== CELE_F52C12.2 – Probable ribosome biogenesis protein CELE_F52C12.2, Caenorhabditis elegans ==

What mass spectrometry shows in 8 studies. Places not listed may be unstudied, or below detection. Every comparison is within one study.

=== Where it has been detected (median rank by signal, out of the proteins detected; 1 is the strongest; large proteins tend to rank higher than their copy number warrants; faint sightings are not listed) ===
whole organism — #2600 of 4800 (4 studies, 1600 to 3000)
whole body — #2900 of 5100 (3 studies, 2400 to 3400)
young adult — #3700 of 5400 (1 study)

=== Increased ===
ncl-1 RNAi vs control RNAi at adult day 6 [whole adult Caenorhabditis elegans worms fed E. coli HT115]: 1.5× (n=5)